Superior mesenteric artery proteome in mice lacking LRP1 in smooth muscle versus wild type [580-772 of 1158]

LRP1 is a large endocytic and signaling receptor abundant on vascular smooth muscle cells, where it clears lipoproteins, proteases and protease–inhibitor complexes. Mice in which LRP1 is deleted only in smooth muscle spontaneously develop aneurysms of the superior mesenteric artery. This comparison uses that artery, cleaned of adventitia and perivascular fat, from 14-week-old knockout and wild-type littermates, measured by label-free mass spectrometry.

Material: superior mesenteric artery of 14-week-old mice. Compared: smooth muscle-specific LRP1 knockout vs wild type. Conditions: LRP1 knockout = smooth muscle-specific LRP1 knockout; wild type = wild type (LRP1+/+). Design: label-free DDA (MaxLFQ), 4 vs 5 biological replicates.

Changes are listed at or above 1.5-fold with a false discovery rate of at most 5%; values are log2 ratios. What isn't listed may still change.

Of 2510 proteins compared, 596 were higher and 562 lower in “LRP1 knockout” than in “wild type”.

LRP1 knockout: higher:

| gene | name | log2 fold change | same direction in |
| --- | --- | --- | --- |
| Tmem119 | Transmembrane protein 119 | +1.5 | 4/4 |
| Dbnl | Drebrin-like protein | +1.5 | 4/4 |
| Dynll1 | Dynein light chain 1, cytoplasmic | +1.5 | 4/4 |
| Kctd12 | BTB/POZ domain-containing protein KCTD12 | +1.5 | 4/4 |
| Fbln1 | Fibulin-1 | +1.5 | 4/4 |
| Hnrnpa0 | Heterogeneous nuclear ribonucleoprotein A0 | +1.5 | 4/4 |
| Rplp1 | Large ribosomal subunit protein P1 | +1.5 | 4/4 |
| Gaa | Lysosomal alpha-glucosidase | +1.5 | 4/4 |
| Ywhaq | 14-3-3 protein theta | +1.5 | 4/4 |
| Rps12 | Small ribosomal subunit protein eS12 | +1.4 | 3/3 |
| Ahnak | AHNAK nucleoprotein (desmoyokin) | +1.4 | 4/4 |
| Capns1 | Calpain small subunit 1 | +1.4 | 4/4 |
| Matn2 | Matrilin-2 | +1.4 | 4/4 |
| Postn | Periostin | +1.4 | 4/4 |
| Txn | Thioredoxin | +1.4 | 4/4 |
| Epb41l3 | Band 4.1-like protein 3 | +1.4 | 3/3 |
| Cttn | Src substrate cortactin | +1.4 | 4/4 |
| Col14a1 | Collagen alpha-1(XIV) chain | +1.4 | 4/4 |
| Fcgr2 | Low affinity immunoglobulin gamma Fc region receptor II | +1.4 | 4/4 |
| Hrg | Histidine-rich glycoprotein | +1.4 | 4/4 |
| Erp29 | Endoplasmic reticulum resident protein 29 | +1.4 | 4/4 |
| Napa | Alpha-soluble NSF attachment protein | +1.4 | 4/4 |
| Ywhae | 14-3-3 protein epsilon | +1.4 | 4/4 |
| Gcn1 | Stalled ribosome sensor GCN1 | +1.4 | 4/4 |
| Pcolce | Procollagen C-endopeptidase enhancer 1 | +1.4 | 4/4 |
| Ak2 | Adenylate kinase 2, mitochondrial | +1.4 | 4/4 |
| Fhl2 | Four and a half LIM domains protein 2 | +1.4 | 4/4 |
| Colec12 | Collectin-12 | +1.4 | 4/4 |
| Ndufv2 | NADH dehydrogenase [ubiquinone] flavoprotein 2, mitochondrial | +1.4 | 4/4 |
| Ptpn9 | Tyrosine-protein phosphatase non-receptor type 9 | +1.3 | 3/3 |
| Gpx7 | Glutathione peroxidase 7 | +1.3 | 4/4 |
| Rbm3 | RNA-binding protein 3 | +1.3 | 4/4 |
| Cfb | Complement factor B | +1.3 | 4/4 |
| Serpinh1 | Serpin H1 | +1.3 | 4/4 |
| Uchl1 | Ubiquitin carboxyl-terminal hydrolase isozyme L1 | +1.3 | 4/4 |
| Ndufa4 | Cytochrome c oxidase subunit NDUFA4 | +1.3 | 4/4 |
| Chid1 | Chitinase domain-containing protein 1 | +1.3 | 4/4 |
| Eef1d | Elongation factor 1-delta | +1.3 | 4/4 |
| Abracl | Costars family protein ABRACL | +1.3 | 4/4 |
| Col3a1 | Collagen alpha-1(III) chain | +1.3 | 4/4 |
| Psma5 | Proteasome subunit alpha type-5 | +1.3 | 4/4 |
| Pla2g15 | Lysosomal phospholipase A and acyltransferase | +1.3 | 4/4 |
| Atp5pd | ATP synthase peripheral stalk subunit d, mitochondrial | +1.3 | 4/4 |
| Fkbp10 | Peptidyl-prolyl cis-trans isomerase FKBP10 | +1.3 | 4/4 |
| Rrbp1 | Ribosome-binding protein 1 | +1.3 | 4/4 |
| Pebp1 | Phosphatidylethanolamine-binding protein 1 | +1.3 | 4/4 |
| Capza1 | F-actin-capping protein subunit alpha-1 | +1.3 | 4/4 |
| Luc7l3 | Luc7-like protein 3 | +1.3 | 4/4 |
| Stx12 | Syntaxin-12 | +1.3 | 4/4 |
| Sub1 | Activated RNA polymerase II transcriptional coactivator p15 | +1.3 | 4/4 |
| Hnrnpdl | Heterogeneous nuclear ribonucleoprotein D-like | +1.3 | 4/4 |
| Psmb2 | Proteasome subunit beta type-2 | +1.2 | 4/4 |
| Lman1 | Protein ERGIC-53 | +1.2 | 4/4 |
| Ctbp1 | C-terminal-binding protein 1 | +1.2 | 4/4 |
| Eloc | Elongin-C | +1.2 | 4/4 |
| Serpina3k | Serine protease inhibitor A3K | +1.2 | 4/4 |
| Ctsd | Cathepsin D | +1.2 | 4/4 |
| Akap12 | A-kinase anchor protein 12 | +1.2 | 4/4 |
| Vim | Vimentin | +1.2 | 4/4 |
| Ppic | Peptidyl-prolyl cis-trans isomerase C | +1.2 | 4/4 |
| Ndufs8 | NADH dehydrogenase [ubiquinone] iron-sulfur protein 8, mitochondrial | +1.2 | 4/4 |
| Isoc1 | Isochorismatase domain-containing protein 1 | +1.2 | 2/2 |
| Ptbp1 | Polypyrimidine tract-binding protein 1 | +1.2 | 4/4 |
| Map4 | Microtubule-associated protein 4 | +1.2 | 4/4 |
| Samhd1 | Deoxynucleoside triphosphate triphosphohydrolase SAMHD1 | +1.2 | 4/4 |
| Ewsr1 | RNA-binding protein EWS | +1.2 | 4/4 |
| Rpl23a | Large ribosomal subunit protein uL23 | +1.2 | 4/4 |
| Khsrp | Far upstream element-binding protein 2 | +1.2 | 4/4 |
| Psme1 | Proteasome activator complex subunit 1 | +1.2 | 4/4 |
| Add3 | Gamma-adducin | +1.2 | 3/3 |
| Npm1 | Nucleophosmin | +1.2 | 4/4 |
| Fbln2 | Fibulin-2 | +1.2 | 4/4 |
| Pdia6 | Protein disulfide-isomerase A6 | +1.2 | 4/4 |
| Vapb | Vesicle-associated membrane protein-associated protein B | +1.2 | 4/4 |
| Stx7 | Syntaxin-7 | +1.2 | 4/4 |
| Tcea1 | Transcription elongation factor A protein 1 | +1.2 | 4/4 |
| Loxl1 | Lysyl oxidase homolog 1 | +1.1 | 4/4 |
| Limd1 | LIM domain-containing protein 1 | +1.1 | 3/3 |
| Cd109 | CD109 antigen | +1.1 | 4/4 |
| Sarnp | SAP domain-containing ribonucleoprotein | +1.1 | 4/4 |
| L1cam | Neural cell adhesion molecule L1 | +1.1 | 3/3 |
| Tpm3 | Tropomyosin alpha-3 chain | +1.1 | 4/4 |
| Cst3 | Cystatin-C | +1.1 | 4/4 |

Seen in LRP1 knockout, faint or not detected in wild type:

| gene | protein | replicates detected |
| --- | --- | --- |
| Myo1g | Unconventional myosin-Ig | 4/4 |
| Galns | N-acetylgalactosamine-6-sulfatase | 4/4 |
| Uaca | Uveal autoantigen with coiled-coil domains and ankyrin repeats | 4/4 |
| Golgb1 | Golgi autoantigen, golgin subfamily b, macrogolgin 1 | 4/4 |
| Cd2ap | CD2-associated protein | 4/4 |
| Ppm1g | Protein phosphatase 1G | 4/4 |
| C2 | Complement C2 | 4/4 |
| Aldh3b3 | Aldehyde dehydrogenase family 3 member B3 | 4/4 |
| Mon2 | Protein MON2 homolog | 4/4 |

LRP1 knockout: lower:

| gene | protein name | log2 fold change | same direction in |
| --- | --- | --- | --- |
| Rpl34 | Large ribosomal subunit protein eL34 | -1.1 | 4/4 |
| Atp1b3 | Sodium/potassium-transporting ATPase subunit beta-3 | -1.1 | 4/4 |
| Vnn1 | Pantetheinase | -1.1 | 2/2 |
| Serpinc1 | Antithrombin-III | -1.1 | 4/4 |
| Gpi | Glucose-6-phosphate isomerase | -1.1 | 4/4 |
| Stom | Stomatin | -1.1 | 4/4 |
| Gna11 | Guanine nucleotide-binding protein subunit alpha-11 | -1.1 | 4/4 |
| Tspan9 | Tetraspanin-9 | -1.1 | 4/4 |
| Uqcrq | Cytochrome b-c1 complex subunit 8 | -1.1 | 4/4 |
| Vdac1 | Non-selective voltage-gated ion channel VDAC1 | -1.1 | 4/4 |
| Slc25a4 | ADP/ATP translocase 1 | -1.1 | 4/4 |
| Ppp1cb | Serine/threonine-protein phosphatase PP1-beta catalytic subunit | -1.1 | 4/4 |
| Sntb1 | Beta-1-syntrophin | -1.1 | 4/4 |
| Unc45a | Protein unc-45 homolog A | -1.1 | 3/3 |
| Aldh3a2 | Aldehyde dehydrogenase family 3 member A2 | -1.1 | 4/4 |
| Atp6v1c1 | V-type proton ATPase subunit C 1 | -1.1 | 2/2 |
| Cyb5r1 | NADH-cytochrome b5 reductase 1 | -1.1 | 4/4 |
| Anxa4 | Annexin A4 | -1.1 | 4/4 |
| Sgce | Epsilon-sarcoglycan | -1.1 | 4/4 |
| Atp5if1 | ATPase inhibitor, mitochondrial | -1.1 | 2/2 |
| mt-Nd2 | NADH-ubiquinone oxidoreductase chain 2 | -1.1 | 3/3 |
| Ndufaf2 | NADH dehydrogenase [ubiquinone] 1 alpha subcomplex assembly factor 2 | -1.1 | 2/2 |
| Pltp | Phospholipid transfer protein | -1.1 | 4/4 |
| Pde3a | cGMP-inhibited 3',5'-cyclic phosphodiesterase 3A | -1.1 | 2/2 |
| Mdh1 | Malate dehydrogenase, cytoplasmic | -1.1 | 4/4 |
| Atp5mg | ATP synthase F(0) complex subunit g, mitochondrial | -1.1 | 4/4 |
| Impa1 | Inositol monophosphatase 1 | -1.1 | 4/4 |
| Dhrs7 | Dehydrogenase/reductase SDR family member 7 | -1.0 | 4/4 |
| Mcam | Cell surface glycoprotein MUC18 | -1.0 | 4/4 |
| Apoo | MICOS complex subunit Mic26 | -1.0 | 4/4 |
| Sucla2 | Succinate--CoA ligase [ADP-forming] subunit beta, mitochondrial | -1.0 | 4/4 |
| Pcyox1 | Prenylcysteine oxidase 1 | -1.0 | 4/4 |
| Rer1 | Protein RER1 | -1.0 | 4/4 |
| Hspa2 | Heat shock-related 70 kDa protein 2 | -1.0 | 4/4 |
| Rdh11 | Retinol dehydrogenase 11 | -1.0 | 3/3 |
| Lims1 | LIM and senescent cell antigen-like-containing domain protein 1 | -1.0 | 4/4 |
| Synpo2 | Synaptopodin-2 | -1.0 | 4/4 |
| Rsu1 | Ras suppressor protein 1 | -1.0 | 4/4 |
| Plpp3 | Phospholipid phosphatase 3 | -1.0 | 4/4 |
| Cand1 | Cullin-associated NEDD8-dissociated protein 1 | -1.0 | 4/4 |
| Osbpl3 | Oxysterol-binding protein-related protein 3 | -1.0 | 2/2 |
| Wfs1 | Wolframin | -1.0 | 4/4 |
| Pbxip1 | Pre-B-cell leukemia transcription factor-interacting protein 1 | -1.0 | 4/4 |
| Pon3 | Serum paraoxonase/lactonase 3 | -1.0 | 4/4 |
| Bcap31 | B-cell receptor-associated protein 31 | -1.0 | 4/4 |
| Agpat4 | 1-acyl-sn-glycerol-3-phosphate acyltransferase delta | -1.0 | 4/4 |
| Tmod1 | Tropomodulin-1 | -1.0 | 4/4 |
| Rab27b | Ras-related protein Rab-27B | -1.0 | 2/2 |
| Prkg1 | cGMP-dependent protein kinase 1 | -1.0 | 4/4 |
| Ndufs5 | NADH dehydrogenase [ubiquinone] iron-sulfur protein 5 | -1.0 | 2/2 |
| Wdr1 | WD repeat-containing protein 1 | -1.0 | 4/4 |
| Dnajc11 | DnaJ homolog subfamily C member 11 | -1.0 | 2/2 |
| Ppp1r14a | Protein phosphatase 1 regulatory subunit 14A | -1.0 | 4/4 |
| Zmpste24 | CAAX prenyl protease 1 homolog | -1.0 | 4/4 |
| Enpp4 | Bis(5'-adenosyl)-triphosphatase enpp4 | -1.0 | 4/4 |
| Agpat3 | 1-acyl-sn-glycerol-3-phosphate acyltransferase gamma | -1.0 | 4/4 |
| Anxa11 | Annexin A11 | -1.0 | 4/4 |
| Emc7 | Endoplasmic reticulum membrane protein complex subunit 7 | -1.0 | 3/3 |
| Pygm | Glycogen phosphorylase, muscle form | -1.0 | 4/4 |
| Lemd2 | LEM domain-containing protein 2 | -1.0 | 4/4 |
| Suclg1 | Succinate--CoA ligase [ADP/GDP-forming] subunit alpha, mitochondrial | -1.0 | 4/4 |
| Itgb3 | Integrin beta-3 | -1.0 | 4/4 |
| Dld | Dihydrolipoyl dehydrogenase, mitochondrial | -1.0 | 4/4 |
| Bnip2 | BCL2/adenovirus E1B 19 kDa protein-interacting protein 2 | -1.0 | 2/2 |
| Nrm | Nurim | -1.0 | 3/3 |
| Adh5 | Alcohol dehydrogenase class-3 | -1.0 | 4/4 |
| F3 | Tissue factor | -1.0 | 3/3 |
| Nampt | Nicotinamide phosphoribosyltransferase | -1.0 | 3/3 |
| Cavin1 | Caveolae-associated protein 1 | -1.0 | 4/4 |
| Uqcrfs1 | Cytochrome b-c1 complex subunit Rieske, mitochondrial | -1.0 | 4/4 |
| Acsl1 | Long-chain-fatty-acid--CoA ligase 1 | -1.0 | 4/4 |
| Cd81 | CD81 antigen | -1.0 | 4/4 |
| Kank4 | KN motif and ankyrin repeat domain-containing protein 4 | -1.0 | 4/4 |
| Slmap | Sarcolemmal membrane-associated protein | -0.9 | 4/4 |
| Lrpap1 | Alpha-2-macroglobulin receptor-associated protein | -0.9 | 4/4 |
| Pitpnb | Phosphatidylinositol transfer protein beta isoform | -0.9 | 3/3 |
| Ano6 | Anoctamin-6 | -0.9 | 4/4 |
| Mpc2 | Mitochondrial pyruvate carrier 2 | -0.9 | 4/4 |
| Sacm1l | Phosphatidylinositol-3-phosphatase SAC1 | -0.9 | 4/4 |
| Csad | Cysteine sulfinic acid decarboxylase | -0.9 | 4/4 |
| Pfkm | ATP-dependent 6-phosphofructokinase, muscle type | -0.9 | 4/4 |
| Snta1 | Alpha-1-syntrophin | -0.9 | 4/4 |
| Atp6v0a1 | V-type proton ATPase 116 kDa subunit a 1 | -0.9 | 4/4 |
| Slc39a7 | Zinc transporter SLC39A7 | -0.9 | 3/3 |

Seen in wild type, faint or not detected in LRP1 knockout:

| gene name | protein | replicates detected |
| --- | --- | --- |
| Smpd4 | Sphingomyelin phosphodiesterase 4 | 5/5 |
| Dnajb5 | DnaJ homolog subfamily B member 5 | 4/5 |
| Mtrex | Exosome RNA helicase MTR4 | 4/5 |
| Nbas | Neuroblastoma-amplified sequence | 4/5 |
| Cul4a | Cullin-4A | 4/5 |
| Tnpo3 | Transportin-3 | 4/5 |
| Tmem259 | Membralin | 5/5 |
| Clic5 | Chloride intracellular channel protein 5 | 4/5 |
| Huwe1 | E3 ubiquitin-protein ligase HUWE1 | 5/5 |
| Oplah | 5-oxoprolinase | 4/5 |
| Nt5c2 | Cytosolic purine 5'-nucleotidase | 5/5 |
| Coq3 | Ubiquinone biosynthesis O-methyltransferase, mitochondrial | 5/5 |
| Micu1 | Calcium uptake protein 1, mitochondrial | 5/5 |
| Atg7 | Ubiquitin-like modifier-activating enzyme ATG7 | 5/5 |
| Kif13b | Kinesin family member 13B | 4/5 |
| Jam2 | Junctional adhesion molecule B | 4/5 |
| Hrc | Histidine-rich calcium-binding protein | 5/5 |